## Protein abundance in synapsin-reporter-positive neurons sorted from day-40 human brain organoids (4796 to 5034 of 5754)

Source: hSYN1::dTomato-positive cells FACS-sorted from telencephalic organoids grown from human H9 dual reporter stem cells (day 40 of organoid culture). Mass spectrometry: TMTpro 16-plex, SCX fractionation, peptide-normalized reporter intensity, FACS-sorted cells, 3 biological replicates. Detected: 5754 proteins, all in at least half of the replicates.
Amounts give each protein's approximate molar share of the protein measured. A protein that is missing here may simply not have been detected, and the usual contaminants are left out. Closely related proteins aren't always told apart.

gene	accession	name	amount (ppm)
ZFP37	Q9Y6Q3	Zinc finger protein 37 homolog	18
NEMP1	O14524	Nuclear envelope integral membrane protein 1	18
LENG1	Q96BZ8	Leukocyte receptor cluster member 1	18
SPIRE1	Q08AE8	Protein spire homolog 1	18
SORBS3	O60504	Vinexin	18
DVL2	O14641	Segment polarity protein dishevelled homolog DVL-2	18
PLCL2	Q9UPR0	Inactive phospholipase C-like protein 2	18
NEDD1	Q8NHV4	Protein NEDD1	18
YAP1	P46937	Transcriptional coactivator YAP1	18
ZDHHC13	Q8IUH4	Palmitoyltransferase ZDHHC13	18
DCAF8	Q5TAQ9	DDB1- and CUL4-associated factor 8	18
KCMF1	Q9P0J7	E3 ubiquitin-protein ligase KCMF1	18
ZKSCAN8	Q15776	Zinc finger protein with KRAB and SCAN domains 8	18
RBM23	Q86U06	Probable RNA-binding protein 23	18
SLC25A25	Q6KCM7	Mitochondrial adenyl nucleotide antiporter SLC25A25	18
NOL8	Q76FK4	Nucleolar protein 8	18
ADRA2A	P08913	Alpha-2A adrenergic receptor	18
ZSWIM9	Q86XI8	Uncharacterized protein ZSWIM9	18
KLHDC2	Q9Y2U9	Kelch domain-containing protein 2	18
PLXNA4	Q9HCM2	Plexin-A4	18
TLE1	Q04724	Transducin-like enhancer protein 1	18
TEX264	Q9Y6I9	Testis-expressed protein 264	18
NOB1	Q9ULX3	RNA-binding protein NOB1	18
CLK4	Q9HAZ1	Dual specificity protein kinase CLK4	18
USP19	O94966	Ubiquitin carboxyl-terminal hydrolase 19	18
SUFU	Q9UMX1	Suppressor of fused homolog	18
WDHD1	O75717	WD repeat and HMG-box DNA-binding protein 1	18
NUF2	Q9BZD4	Kinetochore protein Nuf2	18
SAMD4B	Q5PRF9	Protein Smaug homolog 2	18
SQSTM1	Q13501	Sequestosome-1	18
YBX2	Q9Y2T7	Y-box-binding protein 2	18
TECPR2	O15040	Tectonin beta-propeller repeat-containing protein 2	18
ZZEF1	O43149	Zinc finger ZZ-type and EF-hand domain-containing protein 1	18
C1orf174	Q8IYL3	UPF0688 protein C1orf174	18
DHRS7B	Q6IAN0	Dehydrogenase/reductase SDR family member 7B	18
RAP1GAP	P47736	Rap1 GTPase-activating protein 1	18
IPO11	Q9UI26	Importin-11	18
DERPC	P0CG12	Decreased expression in renal and prostate cancer protein	18
HAUS1	Q96CS2	HAUS augmin-like complex subunit 1	18
ARHGEF18	Q6ZSZ5	Rho guanine nucleotide exchange factor 18	18
ABL1	P00519	Tyrosine-protein kinase ABL1	18
UBR3	Q6ZT12	E3 ubiquitin-protein ligase UBR3	18
LSM11	P83369	U7 snRNA-associated Sm-like protein LSm11	18
TRAPPC9	Q96Q05	Trafficking protein particle complex subunit 9	18
INPP1	P49441	Inositol polyphosphate 1-phosphatase	18
GIT2	Q14161	ARF GTPase-activating protein GIT2	18
TFAP2C	Q92754	Transcription factor AP-2 gamma	18
TBC1D22B	Q9NU19	TBC1 domain family member 22B	18
TTC4	O95801	Tetratricopeptide repeat protein 4	18
CDK13	Q14004	Cyclin-dependent kinase 13	18
MTMR2	Q13614	Phosphatidylinositol-3,5-bisphosphate 3-phosphatase MTMR2	18
ZDHHC4	Q9NPG8	Palmitoyltransferase ZDHHC4	18
RABGAP1L	Q5R372	Rab GTPase-activating protein 1-like	18
ITPK1	Q13572	Inositol-tetrakisphosphate 1-kinase	18
MFGE8	Q08431	Lactadherin	18
CARD19	Q96LW7	Caspase recruitment domain-containing protein 19	18
ANAPC5	Q9UJX4	Anaphase-promoting complex subunit 5	17
LNPEP	Q9UIQ6	Leucyl-cystinyl aminopeptidase	17
HMGCR	P04035	3-hydroxy-3-methylglutaryl-coenzyme A reductase	17
ARHGEF1	Q92888	Rho guanine nucleotide exchange factor 1	17
OSBPL5	Q9H0X9	Oxysterol-binding protein-related protein 5	17
RAPGEF2	Q9Y4G8	Rap guanine nucleotide exchange factor 2	17
HTRA1	Q92743	Serine protease HTRA1	17
CDC123	O75794	Translation initiation factor eIF2 assembly protein	17
PDZD8	Q8NEN9	PDZ domain-containing protein 8	17
ZNF703	Q9H7S9	Zinc finger protein 703	17
UBN1	Q9NPG3	Ubinuclein-1	17
AMFR	Q9UKV5	E3 ubiquitin-protein ligase AMFR	17
MKRN2	Q9H000	E3 ubiquitin-protein ligase makorin-2	17
MAGI2	Q86UL8	Membrane-associated guanylate kinase, WW and PDZ domain-containing protein 2	17
UTP20	O75691	Small subunit processome component 20 homolog	17
MIER1	Q8N108	Mesoderm induction early response protein 1	17
EXTL3	O43909	Exostosin-like 3	17
ENPP4	Q9Y6X5	Bis(5'-adenosyl)-triphosphatase ENPP4	17
SLC2A3	P11169	Solute carrier family 2, facilitated glucose transporter member 3	17
GGT7	Q9UJ14	Glutathione hydrolase 7	17
GPN2	Q9H9Y4	GPN-loop GTPase 2	17
MARS2	Q96GW9	Methionine--tRNA ligase, mitochondrial	17
COL18A1	P39060	Collagen alpha-1(XVIII) chain	17
ANO8	Q9HCE9	Anoctamin-8	17
FBXO6	Q9NRD1	F-box only protein 6	17
GRIA1	P42261	Glutamate receptor 1	17
FDX1	P10109	Adrenodoxin, mitochondrial	17
NR2F6	P10588	Nuclear receptor subfamily 2 group F member 6	17
GSE1	Q14687	Genetic suppressor element 1	17
PGAP4	Q9BRR3	GPI-N-acetylgalactosamine transferase PGAP4	17
TMTC3	Q6ZXV5	Protein O-mannosyl-transferase TMTC3	17
ZNF189	O75820	Zinc finger protein 189	17
PCGF3	Q3KNV8	Polycomb group RING finger protein 3	17
BEND3	Q5T5X7	BEN domain-containing protein 3	17
BANP	Q8N9N5	Protein BANP	17
UNC13B	O14795	Protein unc-13 homolog B	17
SBNO1	A3KN83	Protein strawberry notch homolog 1	17
SIAE	Q9HAT2	Sialate O-acetylesterase	17
MBNL1	Q9NR56	Muscleblind-like protein 1	17
METTL9	Q9H1A3	Protein-L-histidine N-pros-methyltransferase	17
SENP1	Q9P0U3	Sentrin-specific protease 1	17
ZNF445	P59923	Zinc finger protein 445	17
LIMCH1	Q9UPQ0	LIM and calponin homology domains-containing protein 1	17
PTPRZ1	P23471	Receptor-type tyrosine-protein phosphatase zeta	17
BAD	Q92934	Bcl2-associated agonist of cell death	17
GTF2H3	Q13889	General transcription factor IIH subunit 3	17
GPR89A	B7ZAQ6	Golgi pH regulator A	17
ARMH3	Q5T2E6	Armadillo-like helical domain-containing protein 3	17
ZHX2	Q9Y6X8	Zinc fingers and homeoboxes protein 2	17
PANX1	Q96RD7	Pannexin-1	17
WNK3	Q9BYP7	Serine/threonine-protein kinase WNK3	17
PPP1R9A	Q9ULJ8	Neurabin-1	17
CWC25	Q9NXE8	Pre-mRNA-splicing factor CWC25 homolog	17
MAN2C1	Q9NTJ4	Alpha-mannosidase 2C1	17
CA14	Q9ULX7	Carbonic anhydrase 14	17
GNL3L	Q9NVN8	Guanine nucleotide-binding protein-like 3-like protein	17
SMC5	Q8IY18	Structural maintenance of chromosomes protein 5	17
MTARC2	Q969Z3	Mitochondrial amidoxime reducing component 2	17
RGS12	O14924	Regulator of G-protein signaling 12	16
EDIL3	O43854	EGF-like repeat and discoidin I-like domain-containing protein 3	16
WDCP	Q9H6R7	WD repeat and coiled-coil-containing protein	16
CTBS	Q01459	Di-N-acetylchitobiase	16
TTC13	Q8NBP0	Tetratricopeptide repeat protein 13	16
BAZ2A	Q9UIF9	Bromodomain adjacent to zinc finger domain protein 2A	16
WDR76	Q9H967	WD repeat-containing protein 76	16
NEUROD6	Q96NK8	Neurogenic differentiation factor 6	16
CCDC88C	Q9P219	Protein Daple	16
BCOR	Q6W2J9	BCL-6 corepressor	16
PODXL	O00592	Podocalyxin	16
CHD9	Q3L8U1	Chromodomain-helicase-DNA-binding protein 9	16
RFX5	P48382	DNA-binding protein RFX5	16
IFT70A	Q86WT1	Intraflagellar transport protein 70A	16
DCP1B	Q8IZD4	mRNA-decapping enzyme 1B	16
WWOX	Q9NZC7	WW domain-containing oxidoreductase	16
DDX51	Q8N8A6	ATP-dependent RNA helicase DDX51	16
GDPGP1	Q6ZNW5	GDP-D-glucose phosphorylase 1	16
CIAO3	Q9H6Q4	Cytosolic iron-sulfur assembly component 3	16
GOLGA4	Q13439	Golgin subfamily A member 4	16
PCYT1B	Q9Y5K3	Choline-phosphate cytidylyltransferase B	16
HECW1	Q76N89	E3 ubiquitin-protein ligase HECW1	16
PXMP2	Q9NR77	Peroxisomal membrane protein 2	16
XPO6	Q96QU8	Exportin-6	16
SHB	Q15464	SH2 domain-containing adapter protein B	16
RLF	Q13129	Zinc finger protein Rlf	16
C2CD2L	O14523	Phospholipid transfer protein C2CD2L	16
ZNF627	Q7L945	Zinc finger protein 627	16
CDK12	Q9NYV4	Cyclin-dependent kinase 12	16
GRB10	Q13322	Growth factor receptor-bound protein 10	16
BAG3	O95817	BAG family molecular chaperone regulator 3	16
PIGO	Q8TEQ8	GPI ethanolamine phosphate transferase 3, catalytic subunit	16
KAT14	Q9H8E8	Cysteine-rich protein 2-binding protein	16
SMG1	Q96Q15	Serine/threonine-protein kinase SMG1	16
EHD3	Q9NZN3	EH domain-containing protein 3	16
PFKFB3	Q16875	6-phosphofructo-2-kinase/fructose-2,6-bisphosphatase 3	16
CDC42BPA	Q5VT25	Serine/threonine-protein kinase MRCK alpha	16
BACH2	Q9BYV9	Transcription regulator protein BACH2	16
POLR3B	Q9NW08	DNA-directed RNA polymerase III subunit RPC2	16
BCAR1	P56945	Breast cancer anti-estrogen resistance protein 1	16
LIN54	Q6MZP7	Protein lin-54 homolog	16
ZFP62	Q8NB50	Zinc finger protein 62 homolog	16
IFT122	Q9HBG6	Intraflagellar transport protein 122 homolog	16
MDN1	Q9NU22	Midasin	16
LIG4	P49917	DNA ligase 4	16
PUS3	Q9BZE2	tRNA pseudouridine(38/39) synthase	16
MIOS	Q9NXC5	GATOR2 complex protein MIOS	16
KANSL2	Q9H9L4	KAT8 regulatory NSL complex subunit 2	16
PSME4	Q14997	Proteasome activator complex subunit 4	16
PNMA2	Q9UL42	Paraneoplastic antigen Ma2	16
FDX2	Q6P4F2	Ferredoxin-2, mitochondrial	16
IKZF5	Q9H5V7	Zinc finger protein Pegasus	16
DDHD2	O94830	Triacylglycerol hydrolase DDHD2	16
ATM	Q13315	Serine-protein kinase ATM	16
NVL	O15381	Nuclear valosin-containing protein-like	16
ZBTB11	O95625	Zinc finger and BTB domain-containing protein 11	16
WDR75	Q8IWA0	WD repeat-containing protein 75	16
WDFY3	Q8IZQ1	WD repeat and FYVE domain-containing protein 3	16
ARFGEF1	Q9Y6D6	Brefeldin A-inhibited guanine nucleotide-exchange protein 1	16
FHIP1B	Q8N612	FHF complex subunit HOOK-interacting protein 1B	16
SNX18	Q96RF0	Sorting nexin-18	16
PACSIN3	Q9UKS6	Protein kinase C and casein kinase substrate in neurons protein 3	16
NFIX	Q14938	Nuclear factor 1 X-type	16
PHKB	Q93100	Phosphorylase b kinase regulatory subunit beta	16
CCDC174	Q6PII3	Coiled-coil domain-containing protein 174	16
STK24	Q9Y6E0	Serine/threonine-protein kinase 24	16
DAGLB	Q8NCG7	Diacylglycerol lipase-beta	16
SIGMAR1	Q99720	Sigma non-opioid intracellular receptor 1	16
LETMD1	Q6P1Q0	LETM1 domain-containing protein 1	16
LIMK1	P53667	LIM domain kinase 1	16
MAN1A2	O60476	Mannosyl-oligosaccharide 1,2-alpha-mannosidase IB	16
NAA16	Q6N069	N-alpha-acetyltransferase 16, NatA auxiliary subunit	16
KBTBD4	Q9NVX7	Kelch repeat and BTB domain-containing protein 4	15
SCAND1	P57086	SCAN domain-containing protein 1	15
CDKN2C	P42773	Cyclin-dependent kinase 4 inhibitor C	15
TINF2	Q9BSI4	TERF1-interacting nuclear factor 2	15
TRIM67	Q6ZTA4	Tripartite motif-containing protein 67	15
MAST1	Q9Y2H9	Microtubule-associated serine/threonine-protein kinase 1	15
ASCC2	Q9H1I8	Activating signal cointegrator 1 complex subunit 2	15
PLIN2	Q99541	Perilipin-2	15
TUT4	Q5TAX3	Terminal uridylyltransferase 4	15
GSTCD	Q8NEC7	Glutathione S-transferase C-terminal domain-containing protein	15
CAND2	O75155	Cullin-associated NEDD8-dissociated protein 2	15
MARK2	Q7KZI7	Serine/threonine-protein kinase MARK2	15
DPP9	Q86TI2	Dipeptidyl peptidase 9	15
WDR74	Q6RFH5	WD repeat-containing protein 74	15
CEP131	Q9UPN4	Centrosomal protein of 131 kDa	15
ZNF853	P0CG23	Zinc finger protein 853	15
ARPP21	Q9UBL0	cAMP-regulated phosphoprotein 21	15
XKR7	Q5GH72	XK-related protein 7	15
EFHD1	Q9BUP0	EF-hand domain-containing protein D1	15
TYW5	A2RUC4	tRNA wybutosine-synthesizing protein 5	15
DOCK4	Q8N1I0	Dedicator of cytokinesis protein 4	15
PRR14	Q9BWN1	Proline-rich protein 14	15
CHM	P24386	Rab proteins geranylgeranyltransferase component A 1	15
TBL1X	O60907	F-box-like/WD repeat-containing protein TBL1X	15
INTS10	Q9NVR2	Integrator complex subunit 10	15
SMC6	Q96SB8	Structural maintenance of chromosomes protein 6	15
TRAPPC10	P48553	Trafficking protein particle complex subunit 10	15
TMEM121B	Q9BXQ6	Transmembrane protein 121B	15
TTC27	Q6P3X3	Tetratricopeptide repeat protein 27	15
RNF123	Q5XPI4	E3 ubiquitin-protein ligase RNF123	15
RNF169	Q8NCN4	E3 ubiquitin-protein ligase RNF169	15
PSD3	Q9NYI0	PH and SEC7 domain-containing protein 3	15
P4HTM	Q9NXG6	Transmembrane prolyl 4-hydroxylase	15
MKLN1	Q9UL63	Muskelin	15
NFASC	O94856	Neurofascin	15
GLCE	O94923	D-glucuronyl C5-epimerase	15
OXR1	Q8N573	Oxidation resistance protein 1	15
TSPYL4	Q9UJ04	Testis-specific Y-encoded-like protein 4	15
RNASEH2C	Q8TDP1	Ribonuclease H2 subunit C	15
FAAP100	Q0VG06	Fanconi anemia core complex-associated protein 100	15
PNMA1	Q8ND90	Paraneoplastic antigen Ma1	15
NFRKB	Q6P4R8	Nuclear factor related to kappa-B-binding protein	15
AFG2B	Q9BVQ7	ATPase family gene 2 protein homolog B	15
MTA3	Q9BTC8	Metastasis-associated protein MTA3	15
KLHL22	Q53GT1	Kelch-like protein 22	15
KLHL9	Q9P2J3	Kelch-like protein 9	15
CUTC	Q9NTM9	Copper homeostasis protein cutC homolog	15
MADD	Q8WXG6	MAP kinase-activating death domain protein	15
SH3KBP1	Q96B97	SH3 domain-containing kinase-binding protein 1	15
COQ8A	Q8NI60	Atypical kinase COQ8A, mitochondrial	15
ASAP3	Q8TDY4	Arf-GAP with SH3 domain, ANK repeat and PH domain-containing protein 3	15
HEATR5B	Q9P2D3	HEAT repeat-containing protein 5B	15
ME3	Q16798	NADP-dependent malic enzyme, mitochondrial	15